Protein content of dormant Bacillus subtilis PS533 spores [1-222 of 1335]

Whole dormant spores of Bacillus subtilis strain PS533 were broken open by bead milling and their proteins measured by label-free mass spectrometry. PS533 is a laboratory derivative of the common strain 168 that carries the kanamycin-resistance plasmid pUB110. A dormant spore is a metabolically inactive cell wrapped in a protein coat and a peptidoglycan cortex, with its DNA protected by small acid-soluble spore proteins (SASPs). This population is the untreated starting material for a study of spores that fail to germinate under moderate high pressure.

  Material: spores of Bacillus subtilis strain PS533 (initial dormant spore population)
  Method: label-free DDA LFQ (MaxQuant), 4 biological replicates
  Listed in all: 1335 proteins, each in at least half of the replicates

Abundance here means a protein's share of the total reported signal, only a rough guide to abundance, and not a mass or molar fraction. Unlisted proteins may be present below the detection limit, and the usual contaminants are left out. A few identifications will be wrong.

| rank | gene | accession | protein | abundance (ppm) |
| --- | --- | --- | --- | --- |
| 1 | tuf | P33166 | Elongation factor Tu | 43000 |
| 2 | cotF | P23261 | Spore coat protein F | 40000 |
| 3 | cotE | P14016 | Spore coat protein E | 28000 |
| 4 | ykuS | O34783 | UPF0180 protein YkuS | 19000 |
| 5 | ymfJ | O31768 | Uncharacterized protein YmfJ | 17000 |
| 6 | cotC | P07790 | Spore coat protein C | 16000 |
| 7 | cotA | P07788 | Laccase | 16000 |
| 8 | azoR2 | O32224 | FMN-dependent NADH:quinone oxidoreductase 2 | 15000 |
| 9 | fusA | P80868 | Elongation factor G | 14000 |
| 10 | sodA | P54375 | Superoxide dismutase [Mn] | 13000 |
| 11 | sspD | P04833 | Small, acid-soluble spore protein D | 13000 |
| 12 | eno | P37869 | Enolase | 12000 |
| 13 | spoVT | P37554 | Stage V sporulation protein T | 11000 |
| 14 | hbs | P08821 | DNA-binding protein HU 1 | 11000 |
| 15 | sspB | P04832 | Small, acid-soluble spore protein B | 10000 |
| 16 | pdhB | P21882 | Pyruvate dehydrogenase E1 component subunit beta | 9800 |
| 17 | gapA | P09124 | Glyceraldehyde-3-phosphate dehydrogenase 1 | 8300 |
| 18 | cshA | P96614 | DEAD-box ATP-dependent RNA helicase CshA | 8200 |
| 19 | cotB | P07789 | Spore coat protein B | 8000 |
| 20 | fbaA | P13243 | Probable fructose-bisphosphate aldolase | 7700 |
| 21 | gdh | P12310 | Glucose 1-dehydrogenase | 7400 |
| 22 | ypeB | P38490 | Sporulation protein YpeB | 7400 |
| 23 | rpoC | P37871 | DNA-directed RNA polymerase subunit beta' | 7300 |
| 24 | yvdP | O06997 | Uncharacterized FAD-linked oxidoreductase YvdP | 7300 |
| 25 | spoIVA | P35149 | Stage IV sporulation protein A | 7100 |
| 26 | pdhC | P21883 | Dihydrolipoyllysine-residue acetyltransferase component of pyruvate dehydrogenase complex | 7000 |
| 27 | groEL | P28598 | Chaperonin GroEL | 6600 |
| 28 | sleL | P37531 | Cortical fragment-lytic enzyme | 6200 |
| 29 | tsf | P80700 | Elongation factor Ts | 6200 |
| 30 | dnaK | P17820 | Chaperone protein DnaK | 6200 |
| 31 | malS | O34389 | NAD-dependent malic enzyme 3 | 6100 |
| 32 | rplL | P02394 | Large ribosomal subunit protein bL12 | 5900 |
| 33 | pgk | P40924 | Phosphoglycerate kinase | 5600 |
| 34 | pgi | P80860 | Glucose-6-phosphate isomerase | 5500 |
| 35 | ytfJ | O34806 | Uncharacterized spore protein YtfJ | 5400 |
| 36 | ypfD | P38494 | Small ribosomal subunit protein bS1 homolog | 5300 |
| 37 | gerQ | P39620 | Spore coat protein GerQ | 5300 |
| 38 | rnr | O32231 | Ribonuclease R | 5200 |
| 39 | putC | P94391 | 1-pyrroline-5-carboxylate dehydrogenase 2 | 5100 |
| 40 | ypzA | O32007 | Uncharacterized protein YpzA | 5100 |
| 41 | pdhA | P21881 | Pyruvate dehydrogenase E1 component subunit alpha | 5000 |
| 42 | atpD | P37809 | ATP synthase subunit beta | 4900 |
| 43 | tal | P19669 | Transaldolase | 4700 |
| 44 | yjqC | O34423 | Uncharacterized protein YjqC | 4600 |
| 45 | pdhD | P21880 | Dihydrolipoyl dehydrogenase | 4600 |
| 46 | rnjA | Q45493 | Ribonuclease J1 | 4500 |
| 47 | rpoB | P37870 | DNA-directed RNA polymerase subunit beta | 4500 |
| 48 | pepF | O31605 | Oligopeptidase PepF | 4500 |
| 49 | cspD | P51777 | Cold shock protein CspD | 4300 |
| 50 | pnp | P50849 | Polyribonucleotide nucleotidyltransferase | 4300 |
| 51 | atpA | P37808 | ATP synthase subunit alpha | 4200 |
| 52 | katX | P94377 | Catalase X | 4100 |
| 53 | tig | P80698 | Trigger factor | 4000 |
| 54 | rpoA | P20429 | DNA-directed RNA polymerase subunit alpha | 3900 |
| 55 | dacF | P38422 | D-alanyl-D-alanine carboxypeptidase DacF | 3900 |
| 56 | clpC | P37571 | Negative regulator of genetic competence ClpC/MecB | 3900 |
| 57 | tkt | P45694 | Transketolase | 3800 |
| 58 | yugJ | O05239 | Probable NADH-dependent butanol dehydrogenase 1 | 3800 |
| 59 | ptsH | P08877 | Phosphocarrier protein HPr | 3800 |
| 60 | rpsE | P21467 | Small ribosomal subunit protein uS5 | 3600 |
| 61 | codY | P39779 | Global transcriptional regulator CodY | 3600 |
| 62 | cotJC | Q45538 | Protein CotJC | 3300 |
| 63 | icd | P39126 | Isocitrate dehydrogenase [NADP] | 3300 |
| 64 | rplA | Q06797 | Large ribosomal subunit protein uL1 | 3300 |
| 65 | rplE | P12877 | Large ribosomal subunit protein uL5 | 3300 |
| 66 | oppA | P24141 | Oligopeptide-binding protein OppA | 3200 |
| 67 | ahpC | P80239 | Alkyl hydroperoxide reductase C | 3200 |
| 68 | sspJ | Q7WY58 | Small, acid-soluble spore protein J | 3100 |
| 69 | oxdD | O34767 | Oxalate decarboxylase OxdD | 3000 |
| 70 | rpsC | P21465 | Small ribosomal subunit protein uS3 | 3000 |
| 71 | yhcQ | P54601 | Spore coat protein F-like protein YhcQ | 3000 |
| 72 | metG | P37465 | Methionine--tRNA ligase | 2900 |
| 73 | ftsH | P37476 | ATP-dependent zinc metalloprotease FtsH | 2900 |
| 74 | rplJ | P42923 | Large ribosomal subunit protein uL10 | 2900 |
| 75 | ymfH | O31766 | Uncharacterized zinc protease YmfH | 2800 |
| 76 | rpsB | P21464 | Small ribosomal subunit protein uS2 | 2800 |
| 77 | tcyA | P42199 | L-cystine-binding protein TcyA | 2700 |
| 78 | cotS | P46914 | Spore coat protein S | 2700 |
| 79 | pta | P39646 | Phosphate acetyltransferase | 2600 |
| 80 | sleB | P50739 | Spore cortex-lytic enzyme | 2600 |
| 81 | pyk | P80885 | Pyruvate kinase | 2600 |
| 82 | safA | O32062 | SpoIVD-associated factor A | 2600 |
| 83 | ctc | P14194 | General stress protein Ctc | 2500 |
| 84 | ydaG | P80238 | General stress protein 26 | 2400 |
| 85 | ymzB | O31786 | Uncharacterized protein YmzB | 2400 |
| 86 | yxeE | P54944 | Protein YxeE | 2400 |
| 87 | ptsI | P08838 | Phosphoenolpyruvate-protein phosphotransferase | 2300 |
| 88 | cotJA | Q45536 | Protein CotJA | 2200 |
| 89 | cotY | Q08311 | Spore coat protein Y | 2200 |
| 90 | cotI | O34656 | Spore coat protein I | 2200 |
| 91 | yjdH | O31649 | Uncharacterized protein YjdH | 2200 |
| 92 | ackA | P37877 | Acetate kinase | 2200 |
| 93 | cotSA | P46915 | Spore coat protein SA | 2100 |
| 94 | gatA | O06491 | Glutamyl-tRNA(Gln) amidotransferase subunit A | 2100 |
| 95 | frr | P81101 | Ribosome-recycling factor | 2100 |
| 96 | cotG | P39801 | Spore coat protein G | 2100 |
| 97 | rplK | Q06796 | Large ribosomal subunit protein uL11 | 2100 |
| 98 | iolS | P46336 | Aldo-keto reductase IolS | 2100 |
| 99 | rpsP | P21474 | Small ribosomal subunit protein bS16 | 2000 |
| 100 | acpA | P80643 | Acyl carrier protein | 2000 |
| 101 | ytmB | O34365 | Uncharacterized protein YtmB | 2000 |
| 102 | dps | P80879 | General stress protein 20U | 2000 |
| 103 | rpsF | P21468 | Small ribosomal subunit protein bS6 | 2000 |
| 104 | cotR | O06996 | Putative sporulation hydrolase CotR | 2000 |
| 105 | tepA | Q99171 | Translocation-enhancing protein TepA | 2000 |
| 106 | sufD | O32165 | Iron-sulfur cluster assembly protein SufD | 2000 |
| 107 | leuS | P36430 | Leucine--tRNA ligase | 2000 |
| 108 | yqiG | P54524 | Probable NADH-dependent flavin oxidoreductase YqiG | 1900 |
| 109 | sspI | P94537 | Small, acid-soluble spore protein I | 1900 |
| 110 | ylaJ | O07634 | Probable spore germination lipoprotein YlaJ | 1900 |
| 111 | rpsD | P21466 | Small ribosomal subunit protein uS4 | 1900 |
| 112 | rpsI | P21470 | Small ribosomal subunit protein uS9 | 1800 |
| 113 | gltX | P22250 | Glutamate--tRNA ligase | 1800 |
| 114 | cotJB | Q45537 | Protein CotJB | 1800 |
| 115 | lysS | P37477 | Lysine--tRNA ligase | 1800 |
| 116 | trxA | P14949 | Thioredoxin | 1800 |
| 117 | yisY | O06734 | AB hydrolase superfamily protein YisY | 1800 |
| 118 | clpX | P50866 | ATP-dependent Clp protease ATP-binding subunit ClpX | 1800 |
| 119 | guaB | P21879 | Inosine-5'-monophosphate dehydrogenase | 1800 |
| 120 | rplF | P46898 | Large ribosomal subunit protein uL6 | 1800 |
| 121 | gpmI | P39773 | 2,3-bisphosphoglycerate-independent phosphoglycerate mutase | 1800 |
| 122 | gndA | P80859 | 6-phosphogluconate dehydrogenase, NADP(+)-dependent, decarboxylating | 1800 |
| 123 | gpr | P22322 | Germination protease | 1700 |
| 124 | ydhD | O05495 | Putative sporulation-specific glycosylase YdhD | 1700 |
| 125 | tpiA | P27876 | Triosephosphate isomerase | 1700 |
| 126 | aspS | O32038 | Aspartate--tRNA(Asp/Asn) ligase | 1700 |
| 127 | prsA | P24327 | Foldase protein PrsA | 1700 |
| 128 | yvgN | O32210 | Glyoxal reductase | 1700 |
| 129 | yteA | P42408 | Uncharacterized protein YteA | 1700 |
| 130 | tgl | P40746 | Protein-glutamine gamma-glutamyltransferase | 1700 |
| 131 | ytzH | O32066 | Uncharacterized protein YtzH | 1600 |
| 132 | ytkL | Q795U4 | UPF0173 metal-dependent hydrolase YtkL | 1600 |
| 133 | gatB | O30509 | Aspartyl/glutamyl-tRNA(Asn/Gln) amidotransferase subunit B | 1600 |
| 134 | cwlJ | P42249 | Cell wall hydrolase CwlJ | 1600 |
| 135 | guaA | P29727 | GMP synthase [glutamine-hydrolyzing] | 1600 |
| 136 | yloB | O34431 | Calcium-transporting ATPase | 1600 |
| 137 | lon1 | P37945 | Lon protease 1 | 1600 |
| 138 | yhcV | P54606 | CBS domain-containing protein YhcV | 1600 |
| 139 | sodF | O35023 | Probable superoxide dismutase [Fe] | 1500 |
| 140 | yhxC | P40397 | Uncharacterized oxidoreductase YhxC | 1500 |
| 141 | adhB | O06012 | Uncharacterized zinc-type alcohol dehydrogenase-like protein AdhB | 1500 |
| 142 | hit | O07513 | Protein hit | 1500 |
| 143 | bbmA | O06988 | Intracellular maltogenic amylase | 1500 |
| 144 | spoVAD | P40869 | Stage V sporulation protein AD | 1500 |
| 145 | clpP | P80244 | ATP-dependent Clp protease proteolytic subunit | 1500 |
| 146 | valS | Q05873 | Valine--tRNA ligase | 1500 |
| 147 | yhcN | P54598 | Probable spore germination lipoprotein YhcN | 1500 |
| 148 | proS | O31755 | Proline--tRNA ligase | 1500 |
| 149 | yhfW | O07622 | Putative Rieske 2Fe-2S iron-sulfur protein YhfW | 1400 |
| 150 | ymfF | O31764 | Probable inactive metalloprotease YmfF | 1400 |
| 151 | argS | P46906 | Arginine--tRNA ligase | 1400 |
| 152 | sspF | P37549 | Protein SspF | 1400 |
| 153 | yhcB | P54586 | Uncharacterized protein YhcB | 1400 |
| 154 | rplV | P42060 | Large ribosomal subunit protein uL22 | 1400 |
| 155 | ylbB | O34682 | Uncharacterized protein YlbB | 1400 |
| 156 | yrkC | P54430 | Uncharacterized protein YrkC | 1400 |
| 157 | gerD | P16450 | Spore germination protein GerD | 1400 |
| 158 | cypD | O08394 | Bifunctional cytochrome P450/NADPH--P450 reductase 1 | 1300 |
| 159 | rpsH | P12879 | Small ribosomal subunit protein uS8 | 1300 |
| 160 | ymxG | Q04805 | Uncharacterized zinc protease YmxG | 1300 |
| 161 | yhjR | O07572 | Uncharacterized protein YhjR | 1300 |
| 162 | yfkO | O34475 | Putative NAD(P)H nitroreductase YfkO | 1300 |
| 163 | rplB | P42919 | Large ribosomal subunit protein uL2 | 1300 |
| 164 | yvdQ | O06998 | Uncharacterized protein YvdQ | 1300 |
| 165 | pyrG | P13242 | CTP synthase | 1300 |
| 166 | pepA | O32106 | Probable cytosol aminopeptidase | 1300 |
| 167 | glnA | P12425 | Glutamine synthetase | 1300 |
| 168 | sigA | P06224 | RNA polymerase sigma factor SigA | 1200 |
| 169 | pheS | P17921 | Phenylalanine--tRNA ligase alpha subunit | 1200 |
| 170 | cotX | Q08313 | Spore coat protein X | 1200 |
| 171 | groES | P28599 | Co-chaperonin GroES | 1200 |
| 172 | pdxS | P37527 | Pyridoxal 5'-phosphate synthase subunit PdxS | 1200 |
| 173 | ynzH | O31802 | Uncharacterized protein YnzH | 1200 |
| 174 | yqjE | P54542 | Uncharacterized protein YqjE | 1200 |
| 175 | ileS | Q45477 | Isoleucine--tRNA ligase | 1200 |
| 176 | rpsG | P21469 | Small ribosomal subunit protein uS7 | 1200 |
| 177 | ysdC | P94521 | Putative aminopeptidase YsdC | 1200 |
| 178 | yhbJ | O31593 | Putative efflux system component YhbJ | 1200 |
| 179 | yozQ | Q7WY68 | Uncharacterized protein YozQ | 1200 |
| 180 | sufC | P80866 | Vegetative protein 296 | 1200 |
| 181 | nadE | P08164 | NH(3)-dependent NAD(+) synthetase | 1200 |
| 182 | rplQ | P20277 | Large ribosomal subunit protein bL17 | 1200 |
| 183 | deoD | O34925 | Purine nucleoside phosphorylase DeoD-type | 1200 |
| 184 | pepT | P55179 | Peptidase T | 1100 |
| 185 | yodI | O34654 | Uncharacterized protein YodI | 1100 |
| 186 | cotZ | Q08312 | Spore coat protein Z | 1100 |
| 187 | sufB | O32162 | Iron-sulfur cluster assembly protein SufB | 1100 |
| 188 | glyA | P39148 | Serine hydroxymethyltransferase | 1100 |
| 189 | drm | P46353 | Phosphopentomutase | 1100 |
| 190 | ppaC | P37487 | Manganese-dependent inorganic pyrophosphatase | 1100 |
| 191 | namA | P54550 | NADPH dehydrogenase | 1100 |
| 192 | greA | P80240 | Transcription elongation factor GreA | 1100 |
| 193 | ccpA | P25144 | Catabolite control protein A | 1100 |
| 194 | yhfK | O07609 | Uncharacterized sugar epimerase YhfK | 1100 |
| 195 | yyxA | P39668 | Uncharacterized serine protease YyxA | 1100 |
| 196 | yyaL | P37512 | Uncharacterized protein YyaL | 1100 |
| 197 | asnS | P39772 | Asparagine--tRNA ligase | 1100 |
| 198 | rpsM | P20282 | Small ribosomal subunit protein uS13 | 1100 |
| 199 | lipC | P42969 | Spore germination lipase LipC | 1100 |
| 200 | malL | O06994 | Oligo-1,6-glucosidase 1 | 1100 |
| 201 | rpsJ | P21471 | Small ribosomal subunit protein uS10 | 1100 |
| 202 | gtaB | Q05852 | UTP--glucose-1-phosphate uridylyltransferase | 1100 |
| 203 | hisS | O32039 | Histidine--tRNA ligase | 1100 |
| 204 | yumC | O05268 | Ferredoxin--NADP reductase 2 | 1100 |
| 205 | opuAA | P46920 | Glycine betaine transport ATP-binding protein OpuAA | 1000 |
| 206 | alaS | O34526 | Alanine--tRNA ligase | 1000 |
| 207 | qoxA | P34957 | Quinol oxidase subunit 2 | 1000 |
| 208 | yumB | O05267 | NADH dehydrogenase-like protein YumB | 1000 |
| 209 | tlp | Q45060 | Small, acid-soluble spore protein Tlp | 1000 |
| 210 | thrS | P18255 | Threonine--tRNA ligase 1 | 990 |
| 211 | rplM | P70974 | Large ribosomal subunit protein uL13 | 990 |
| 212 | metQ | O32167 | Methionine-binding lipoprotein MetQ | 980 |
| 213 | rpmE2 | O34967 | Large ribosomal subunit protein bL31B | 980 |
| 214 | metK | P54419 | S-adenosylmethionine synthase | 980 |
| 215 | obg | P20964 | GTPase Obg | 980 |
| 216 | ykuU | O34564 | Putative peroxiredoxin YkuU | 940 |
| 217 | ygaF | Q796Y8 | Peroxiredoxin Bcp | 940 |
| 218 | hprT | P37472 | Hypoxanthine-guanine phosphoribosyltransferase | 940 |
| 219 | ydcC | P96619 | Sporulation protein YdcC | 930 |
| 220 | yraF | O07949 | Spore coat protein F-like protein YraF | 930 |
| 221 | infB | P17889 | Translation initiation factor IF-2 | 920 |
| 222 | znuA | O34966 | High-affinity zinc uptake system protein ZnuA | 920 |

Spore-specific proteins rank high, including the coat proteins CotF, CotE, CotC, CotB, GerQ and the laccase CotA, the SASPs SspD and SspB, the germination-linked cortex enzyme SleL, and YpeB, the partner of the cortex-lytic enzyme SleB. Translation factors such as EF-Tu and EF-G and glycolytic enzymes such as enolase and glyceraldehyde-3-phosphate dehydrogenase are also abundant, because spores carry them in the dormant core, ready for use at germination. The four replicates all come from a single spore batch.